Proteins of mouse RAW264.7 macrophages infected for 4 h with wild-type Streptococcus suis serotype 2 (1 to 281 of 2819)

RAW264.7 is a mouse macrophage cell line derived from a virus-induced leukemia in BALB/c mice, widely used to study phagocytosis and innate immune responses. Here the cells were metabolically labeled with heavy arginine and lysine (SILAC), infected for 4 h at a multiplicity of 10 bacteria per cell with the virulent Streptococcus suis serotype 2 strain ZY05719, and lysed whole in RIPA buffer. S. suis is a pig pathogen that can cause sepsis and toxic shock in humans. The study compared these cells with cells infected by a mutant lacking MetQ, the substrate-binding lipoprotein of a methionine ABC transporter, which contributes to the bacterium's resistance to phagocytosis.

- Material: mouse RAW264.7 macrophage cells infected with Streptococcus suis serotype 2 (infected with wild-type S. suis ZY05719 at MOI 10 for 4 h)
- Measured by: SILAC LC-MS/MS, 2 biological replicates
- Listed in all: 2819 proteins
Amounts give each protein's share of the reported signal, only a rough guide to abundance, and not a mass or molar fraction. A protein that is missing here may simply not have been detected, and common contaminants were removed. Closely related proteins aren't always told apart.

| gene | name | share (ppm) |
| --- | --- | --- |
| Actb | Actin, cytoplasmic 1 | 39000 |
| Pkm | Pyruvate kinase PKM | 35000 |
| Eef1a1 | Elongation factor 1-alpha 1 | 23000 |
| Eno1 | Alpha-enolase | 22000 |
| Hspa8 | Heat shock cognate 71 kDa protein | 19000 |
| Gapdh | Glyceraldehyde-3-phosphate dehydrogenase | 16000 |
| Cfl1 | Cofilin-1 | 14000 |
| Hspa5 | Endoplasmic reticulum chaperone BiP | 12000 |
| Hsp90ab1 | Heat shock protein HSP 90-beta | 11000 |
| Vim | Vimentin | 8800 |
| Prdx1 | Peroxiredoxin-1 | 8300 |
| Lmna | Prelamin-A/C | 7800 |
| Aldoa | Fructose-bisphosphate aldolase A | 7700 |
| Cap1 | Adenylyl cyclase-associated protein 1 | 7400 |
| Ldha | L-lactate dehydrogenase A chain | 7300 |
| Ncl | Nucleolin | 7000 |
| Ppia | Peptidyl-prolyl cis-trans isomerase A | 7000 |
| H1-2 | Histone H1.2 | 6900 |
| Lcp1 | Plastin-2 | 6800 |
| Tpi1 | Triosephosphate isomerase | 6700 |
| Anxa5 | Annexin A5 | 6600 |
| Npm1 | Nucleophosmin | 6300 |
| Pdia3 | Protein disulfide-isomerase A3 | 5800 |
| Tuba1b | Tubulin alpha-1B chain | 5600 |
| Uba52/Ubc/Ubb | Ubiquitin-ribosomal protein eL40 fusion protein | 5200 |
| Pgam1 | Phosphoglycerate mutase 1 | 5100 |
| Pfn1 | Profilin-1 | 5000 |
| Tln1 | Talin-1 | 4800 |
| P4hb | Protein disulfide-isomerase | 4800 |
| Ywhae | 14-3-3 protein epsilon | 4700 |
| Eef2 | Elongation factor 2 | 4700 |
| Mdh2 | Malate dehydrogenase, mitochondrial | 4700 |
| Tkt | Transketolase | 4300 |
| Ahnak | AHNAK nucleoprotein | 4300 |
| Rps3 | Small ribosomal subunit protein uS3 | 4200 |
| Tpm3 | Tpm3 protein | 4200 |
| Rpl7a | Large ribosomal subunit protein eL8 | 4200 |
| Slc25a5 | ADP/ATP translocase 2 | 4100 |
| Myh9 | Myosin-9 | 4000 |
| Ywhaz | 14-3-3 protein zeta/delta | 4000 |
| Lgals3 | Galectin-3 | 4000 |
| Ran | GTP-binding nuclear protein Ran | 3900 |
| Pgk1 | Phosphoglycerate kinase 1 | 3800 |
| Hspa9 | Stress-70 protein, mitochondrial | 3800 |
| Rpl7 | Large ribosomal subunit protein uL30 | 3800 |
| Rps2 | Small ribosomal subunit protein uS5 | 3700 |
| Flna | Filamin-A | 3600 |
| Taldo1 | Transaldolase | 3500 |
| Rack1 | Small ribosomal subunit protein RACK1 | 3400 |
| Calr | Calreticulin | 3400 |
| Msn | Moesin | 3400 |
| Rpl6 | Large ribosomal subunit protein eL6 | 3300 |
| Hspd1 | 60 kDa heat shock protein, mitochondrial | 3300 |
| Gpi | Glucose-6-phosphate isomerase | 3200 |
| Coro1a | Coronin-1A | 3000 |
| Pgd | 6-phosphogluconate dehydrogenase, decarboxylating | 3000 |
| Cct8 | T-complex protein 1 subunit theta | 3000 |
| S100a4 | Protein S100-A4 | 3000 |
| Hsp90b1 | Endoplasmin | 3000 |
| Eif4a1 | Eukaryotic initiation factor 4A-I | 2900 |
| Fasn | Fatty acid synthase | 2900 |
| Hsp90aa1 | Heat shock protein HSP 90-alpha | 2900 |
| Rps3a | Small ribosomal subunit protein eS1 | 2900 |
| Rplp0 | Large ribosomal subunit protein uL10 | 2900 |
| Plec | Plectin | 2800 |
| Rps4x | Small ribosomal subunit protein eS4 | 2800 |
| Eef1g | Elongation factor 1-gamma | 2700 |
| Aldoc | Fructose-bisphosphate aldolase C | 2700 |
| Tubb4b | Tubulin beta-4B chain | 2700 |
| Hmgb2 | High mobility group protein B2 | 2600 |
| Iqgap1 | Ras GTPase-activating-like protein IQGAP1 | 2600 |
| Eif5a/Eif5a2 | Eukaryotic translation initiation factor 5A-1 | 2600 |
| Atp5f1a | ATP synthase F(1) complex subunit alpha, mitochondrial | 2500 |
| Ywhag | 14-3-3 protein gamma | 2400 |
| Use1 | Vesicle transport protein USE1 | 2400 |
| Hnrnpa2b1 | Heterogeneous nuclear ribonucleoproteins A2/B1 | 2400 |
| Pa2g4 | Proliferation-associated protein 2G4 | 2400 |
| Serbp1 | SERPINE1 mRNA-binding protein 1 | 2400 |
| Capg | Macrophage-capping protein | 2300 |
| Nme2 | Nucleoside diphosphate kinase B | 2300 |
| Rpl4 | Large ribosomal subunit protein uL4 | 2200 |
| Hnrnpk | Heterogeneous nuclear ribonucleoprotein K | 2200 |
| Clic1 | Chloride intracellular channel protein 1 | 2200 |
| Rps19 | Small ribosomal subunit protein eS19 | 2100 |
| Rpl12 | Large ribosomal subunit protein uL11 | 2100 |
| Akr1b1 | Aldo-keto reductase family 1 member B1 | 2000 |
| Hnrnpab | Heterogeneous nuclear ribonucleoprotein A/B | 2000 |
| Hspa4 | Heat shock 70 kDa protein 4 | 2000 |
| Rps11 | Small ribosomal subunit protein uS17 | 2000 |
| Hmgb1 | High mobility group protein B1 | 2000 |
| H1-5 | Histone H1.5 | 2000 |
| Pabpc1 | Polyadenylate-binding protein 1 | 1900 |
| Set | Protein SET | 1900 |
| Tubb5 | Tubulin beta-5 chain | 1900 |
| Rpl28 | Large ribosomal subunit protein eL28 | 1900 |
| Esd | S-formylglutathione hydrolase | 1900 |
| Rps16 | Small ribosomal subunit protein uS9 | 1900 |
| Rps18 | Small ribosomal subunit protein uS13 | 1800 |
| Rab1a | Ras-related protein Rab-1A | 1800 |
| Rpl5 | Large ribosomal subunit protein uL18 | 1800 |
| Ptpn6 | Tyrosine-protein phosphatase non-receptor type 6 | 1700 |
| Cltc | Clathrin heavy chain 1 | 1700 |
| Arhgdia | Rho GDP-dissociation inhibitor 1 | 1700 |
| Vcp | Transitional endoplasmic reticulum ATPase | 1700 |
| Rpl23a | Large ribosomal subunit protein uL23 | 1700 |
| Lgals1 | Galectin-1 | 1600 |
| Txn | Thioredoxin | 1600 |
| Cct2 | T-complex protein 1 subunit beta | 1600 |
| Canx | Calnexin | 1600 |
| Rpl13 | Large ribosomal subunit protein eL13 | 1600 |
| Rps8 | Small ribosomal subunit protein eS8 | 1600 |
| Eef1b | Elongation factor 1-beta | 1600 |
| Ybx1 | Y-box-binding protein 1 | 1600 |
| Rpl11 | Large ribosomal subunit protein uL5 | 1600 |
| Gsn | Gelsolin | 1600 |
| Cct6a | T-complex protein 1 subunit zeta | 1500 |
| Ranbp1 | Ran-specific GTPase-activating protein | 1500 |
| Psma7 | Proteasome subunit alpha type-7 | 1500 |
| H1-1 | Histone H1.1 | 1500 |
| Hnrnpa0 | Heterogeneous nuclear ribonucleoprotein A0 | 1500 |
| Got2 | Aspartate aminotransferase, mitochondrial | 1500 |
| Naca | Nascent polypeptide-associated complex subunit alpha, muscle-specific form | 1500 |
| Lmnb1 | Lamin-B1 | 1500 |
| Vdac1 | Non-selective voltage-gated ion channel VDAC1 | 1500 |
| Pcna | Proliferating cell nuclear antigen | 1500 |
| Cct4 | T-complex protein 1 subunit delta | 1400 |
| Rpl29 | Large ribosomal subunit protein eL29 | 1400 |
| Anxa1 | Annexin A1 | 1400 |
| Rpl8 | Large ribosomal subunit protein uL2 | 1400 |
| Rpl31 | Large ribosomal subunit protein eL31 | 1400 |
| Rplp2 | Large ribosomal subunit protein P2 | 1400 |
| Psma1 | Proteasome subunit alpha type-1 | 1400 |
| Rpn1 | Dolichyl-diphosphooligosaccharide--protein glycosyltransferase subunit 1 | 1400 |
| Tcp1 | T-complex protein 1 subunit alpha | 1400 |
| Rps6 | Small ribosomal subunit protein eS6 | 1300 |
| Ppib | Peptidyl-prolyl cis-trans isomerase B | 1300 |
| Arhgdib | Rho GDP-dissociation inhibitor 2 | 1300 |
| Rpl34 | Large ribosomal subunit protein eL34 | 1300 |
| Rpl17 | Large ribosomal subunit protein uL22 | 1300 |
| Ywhah | 14-3-3 protein eta | 1300 |
| Uba1 | Ubiquitin-like modifier-activating enzyme 1 | 1300 |
| Phgdh | D-3-phosphoglycerate dehydrogenase | 1300 |
| Atp5f1b | ATP synthase F(1) complex catalytic subunit beta, mitochondrial | 1300 |
| Ddx5 | Probable ATP-dependent RNA helicase DDX5 | 1300 |
| Hnrnpu | Heterogeneous nuclear ribonucleoprotein U | 1300 |
| Tpm4 | Tropomyosin alpha-4 chain | 1300 |
| Sod1 | Superoxide dismutase [Cu-Zn] | 1300 |
| Myl6 | Myosin light polypeptide 6 | 1300 |
| H1-4 | Histone H1.4 | 1300 |
| Arpc2 | Actin-related protein 2/3 complex subunit 2 | 1200 |
| Cct3 | T-complex protein 1 subunit gamma | 1200 |
| Hnrnpa3 | Heterogeneous nuclear ribonucleoprotein A3 | 1200 |
| Cct5 | T-complex protein 1 subunit epsilon | 1200 |
| G6pdx | Glucose-6-phosphate 1-dehydrogenase X | 1200 |
| Rpl3 | Large ribosomal subunit protein uL3 | 1200 |
| Pdia4 | Protein disulfide-isomerase A4 | 1200 |
| Psma5 | Proteasome subunit alpha type-5 | 1200 |
| Actn4 | Alpha-actinin-4 | 1200 |
| Rps10 | Small ribosomal subunit protein eS10 | 1200 |
| Rpl14 | Large ribosomal subunit protein eL14 | 1200 |
| Stip1 | Stress-induced-phosphoprotein 1 | 1200 |
| Cdc42 | Cell division control protein 42 homolog | 1200 |
| Rpl10a | Large ribosomal subunit protein uL1 | 1200 |
| Efhd2 | EF-hand domain-containing protein D2 | 1200 |
| Rnh1 | Ribonuclease inhibitor | 1200 |
| Tagln2 | Transgelin-2 | 1200 |
| Cct7 | T-complex protein 1 subunit eta | 1200 |
| Rps25 | Small ribosomal subunit protein eS25 | 1100 |
| H2bc7/H2bc14/H2bc3/… | Histone H2B type 1-F/J/L | 1100 |
| Blvra | Biliverdin reductase A | 1100 |
| Fdps | Farnesyl pyrophosphate synthase | 1100 |
| Rps7 | Small ribosomal subunit protein eS7 | 1100 |
| Gdi2 | Rab GDP dissociation inhibitor beta | 1100 |
| Nudc | Nuclear migration protein nudC | 1100 |
| Dync1h1 | Cytoplasmic dynein 1 heavy chain 1 | 1100 |
| Flnb | Filamin-B | 1100 |
| Hnrnpm | Heterogeneous nuclear ribonucleoprotein M | 1100 |
| Phb2 | Prohibitin-2 | 1100 |
| Hyou1 | Hypoxia up-regulated protein 1 | 1100 |
| Vdac2 | Non-selective voltage-gated ion channel VDAC2 | 1100 |
| Fkbp4 | Peptidyl-prolyl cis-trans isomerase FKBP4 | 1100 |
| Rpl23 | Large ribosomal subunit protein uL14 | 1100 |
| Atp6v1a | V-type proton ATPase catalytic subunit A | 1100 |
| Prdx6 | Peroxiredoxin-6 | 1100 |
| Rpl13a | Large ribosomal subunit protein uL13 | 1100 |
| Mybbp1a | Myb-binding protein 1A | 1100 |
| S100a11 | Protein S100-A11 | 1100 |
| Pcbp1 | Poly(rC)-binding protein 1 | 1100 |
| Ptbp1 | Polypyrimidine tract-binding protein 1 | 1100 |
| Nup85 | Nuclear pore complex protein Nup85 | 1000 |
| Rtn4 | Reticulon-4 | 1000 |
| Hspe1 | 10 kDa heat shock protein, mitochondrial | 1000 |
| Ckap4 | Cytoskeleton-associated protein 4 | 1000 |
| Glud1 | Glutamate dehydrogenase 1, mitochondrial | 1000 |
| Ckb | Creatine kinase B-type | 1000 |
| Inpp5d | Phosphatidylinositol 3,4,5-trisphosphate 5-phosphatase 1 | 1000 |
| Rpl19 | Large ribosomal subunit protein eL19 | 1000 |
| Psat1 | Phosphoserine aminotransferase | 990 |
| Rps13 | Small ribosomal subunit protein uS15 | 990 |
| Idh3a | Isocitrate dehydrogenase [NAD] subunit alpha, mitochondrial | 990 |
| Mdh1 | Malate dehydrogenase, cytoplasmic | 990 |
| Ppp2r1a | Serine/threonine-protein phosphatase 2A 65 kDa regulatory subunit A alpha isoform | 970 |
| Anp32a | Acidic leucine-rich nuclear phosphoprotein 32 family member A | 970 |
| Gnb2/Gnb4 | Guanine nucleotide-binding protein G(I)/G(S)/G(T) subunit beta-2 | 970 |
| Psma6 | Proteasome subunit alpha type-6 | 960 |
| Eprs1 | Bifunctional glutamate/proline--tRNA ligase | 960 |
| Phb1 | Prohibitin 1 | 960 |
| Rars1 | Arginine--tRNA ligase, cytoplasmic | 960 |
| Gars1 | Glycine--tRNA ligase | 950 |
| Atp1a1 | Sodium/potassium-transporting ATPase subunit alpha-1 | 950 |
| Wdr1 | WD repeat-containing protein 1 | 940 |
| Shmt2 | Serine hydroxymethyltransferase, mitochondrial | 930 |
| Prdx2 | Peroxiredoxin-2 | 930 |
| Cse1l | Exportin-2 | 920 |
| Acly | ATP-citrate synthase | 920 |
| Fh | Fumarate hydratase, mitochondrial | 910 |
| Snapin | SNARE-associated protein Snapin | 900 |
| Cstb | Cystatin-B | 900 |
| Rpl35a | Large ribosomal subunit protein eL33 | 900 |
| Hint1 | Adenosine 5'-monophosphoramidase HINT1 | 900 |
| Akr1a1 | Aldo-keto reductase family 1 member A1 | 900 |
| Rps23 | Small ribosomal subunit protein uS12 | 890 |
| Rpl21 | Large ribosomal subunit protein eL21 | 890 |
| Tmem214 | Transmembrane protein 214 | 890 |
| Impdh2 | Inosine-5'-monophosphate dehydrogenase 2 | 890 |
| Capzb | F-actin-capping protein subunit beta | 880 |
| Syncrip | Heterogeneous nuclear ribonucleoprotein Q | 880 |
| Psmd2 | 26S proteasome non-ATPase regulatory subunit 2 | 880 |
| Erp29 | Endoplasmic reticulum resident protein 29 | 870 |
| Ca2 | Carbonic anhydrase 2 | 870 |
| Ubxn1 | UBX domain-containing protein 1 | 860 |
| Psme1 | Proteasome activator complex subunit 1 | 860 |
| Ctsd | Cathepsin D | 860 |
| Rpsa | Small ribosomal subunit protein uS2 | 860 |
| Copb1 | Coatomer subunit beta | 850 |
| Hcls1 | Hematopoietic lineage cell-specific protein | 850 |
| Ssb | Lupus La protein homolog | 850 |
| Tpt1 | Translationally-controlled tumor protein | 850 |
| Ddx39b | Spliceosome RNA helicase Ddx39b | 840 |
| Ddx3y | ATP-dependent RNA helicase DDX3Y | 830 |
| Rps12 | Small ribosomal subunit protein eS12 | 830 |
| Rps5 | Small ribosomal subunit protein uS7 | 820 |
| Ywhab | 14-3-3 protein beta/alpha | 820 |
| Hnrnpd | Heterogeneous nuclear ribonucleoprotein D0 | 820 |
| Hmga1 | High mobility group protein HMG-I/HMG-Y | 810 |
| Etfa | Electron transfer flavoprotein subunit alpha, mitochondrial | 810 |
| Khsrp | Far upstream element-binding protein 2 | 790 |
| Rps17 | Small ribosomal subunit protein eS17 | 780 |
| Anxa2 | Annexin A2 | 770 |
| Rpl9 | Large ribosomal subunit protein uL6 | 770 |
| Eef1d | Elongation factor 1-delta | 770 |
| Aco2 | Aconitate hydratase, mitochondrial | 770 |
| Vars1 | Valine--tRNA ligase | 770 |
| Rcc2 | Protein RCC2 | 760 |
| Mif | Macrophage migration inhibitory factor | 750 |
| Niban1 | Protein Niban 1 | 730 |
| Ahcy | Adenosylhomocysteinase | 710 |
| Ywhaq | 14-3-3 protein theta | 710 |
| St13 | Hsc70-interacting protein | 710 |
| Rab11b/Rab11a | Ras-related protein Rab-11B | 710 |
| Mvp | Major vault protein | 710 |
| Lasp1 | LIM and SH3 domain protein 1 | 710 |
| Nars1 | Asparagine--tRNA ligase, cytoplasmic | 700 |
| Aars1 | Alanine--tRNA ligase, cytoplasmic | 700 |
| Rdx | Radixin | 690 |
| Prep | Prolyl endopeptidase | 690 |
| Ctsb | Cathepsin B | 680 |
| Atp5f1c | ATP synthase F(1) complex subunit gamma, mitochondrial | 680 |
| Anp32e | Acidic leucine-rich nuclear phosphoprotein 32 family member E | 680 |
| Eif4g1 | Eukaryotic translation initiation factor 4 gamma 1 | 670 |
| Actr3 | Actin-related protein 3 | 660 |
| Sars1 | Serine--tRNA ligase, cytoplasmic | 660 |
| Gnai2/Gnai1 | Guanine nucleotide-binding protein G(i) subunit alpha-2 | 660 |
| Cs | Citrate synthase, mitochondrial | 660 |
| Rps9 | Small ribosomal subunit protein uS4 | 650 |
| Hars1 | Histidine--tRNA ligase, cytoplasmic | 650 |
| Atp5po | ATP synthase peripheral stalk subunit OSCP, mitochondrial | 650 |
| Ddx21 | Nucleolar RNA helicase 2 | 650 |
| Ddx1 | ATP-dependent RNA helicase DDX1 | 650 |
| Mapre1 | Microtubule-associated protein RP/EB family member 1 | 650 |
| Psmd11 | 26S proteasome non-ATPase regulatory subunit 11 | 650 |

The most abundant proteins are typical of a proliferating cultured cell: cytoplasmic actin, glycolytic enzymes such as pyruvate kinase, enolase, GAPDH, aldolase and lactate dehydrogenase, translation elongation factors and chaperones. Leukocyte-associated proteins like L-plastin (Lcp1) and galectin-3 also rank high, fitting a macrophage line. Only host mouse proteins are listed, so bacterial proteins from the infecting streptococci are not represented.